# AKT1, Uncharacterized protein in Sus scrofa [A0A287AR39]

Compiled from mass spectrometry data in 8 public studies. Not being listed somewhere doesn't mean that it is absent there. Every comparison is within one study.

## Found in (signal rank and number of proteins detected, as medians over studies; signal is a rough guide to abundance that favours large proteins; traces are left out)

  granulosa cells [no. 1400 of 3100 (1 study)]
  proximal colon [no. 1800 of 3500 (1 study)]
  cecum [no. 1800 of 3500 (1 study)]
  breast [no. 1500 of 2200 (1 study)]
  endometrium [no. 2400 of 5100 (1 study)]
  stomach pylorus [no. 2000 of 3000 (1 study)]
  longissimus dorsi muscle [no. 2600 of 5100 (1 study)]
  jejunum [no. 2200 of 3500 (1 study)]
  anterior pituitary cells [no. 3200 of 6400 (1 study)]
  heart left ventricle [no. 2500 of 3500 (1 study)]
  pancreatic ductal organoids [no. 4200 of 8300 (1 study)]